== RPL37A Large ribosomal subunit protein eL43, Plasmodium falciparum ==

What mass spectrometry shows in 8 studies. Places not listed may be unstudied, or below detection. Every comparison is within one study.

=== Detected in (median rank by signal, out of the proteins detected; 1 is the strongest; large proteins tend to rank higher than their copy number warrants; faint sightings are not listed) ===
• ookinetes; #300 of 1400 (1 study)
• asexual blood stage (Plasmodium falciparum with Homo sapiens); #950 of 5900 (1 study)
• stage V gametocytes; #760 of 2300 (1 study)
• cultured cells; #1300 of 3800 (2 studies, 610 to 2000)
• gametocytes; #2800 of 4300 (1 study)

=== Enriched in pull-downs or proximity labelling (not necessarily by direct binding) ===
• PF3D7_1451200-GFP pull-down vs control beads [GFP-trap pull-downs from nuclear extract of mixed-stage asexual Plasmodium falciparum 3D7 parasites]: 2.3x (n=4)
• PfAP2-P-3HA pull-down vs control pull-down [anti-HA immunoprecipitates from Plasmodium falciparum DiCre clone II3 parasites in human erythrocytes at 16 h post-invasion]: 5.5x (n=3)
• GEXP15-HA-GFP IP vs parental strain IP [anti-GFP immunoprecipitates from soluble extracts of Plasmodium falciparum 3D7 late trophozoites and schizonts]: 3.7x (n=3)